**Elongation factor 1-alpha 1 (I79_009935), Cricetulus griseus**

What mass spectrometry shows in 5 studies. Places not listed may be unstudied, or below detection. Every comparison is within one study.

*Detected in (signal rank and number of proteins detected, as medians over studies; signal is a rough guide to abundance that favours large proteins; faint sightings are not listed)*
- CHO-K1 cells | rank 2 of 4400 (3 studies, 2 to 740)
- CHO-K1GS cells | rank 160 of 4700 (1 study)

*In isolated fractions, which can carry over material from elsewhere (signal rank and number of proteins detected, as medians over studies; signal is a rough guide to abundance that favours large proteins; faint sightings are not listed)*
- CHO cells, subcellular fractions pooled | rank 5 of 4600 (1 study)
- CHO cells, culture medium | rank 53 of 1400 (1 study)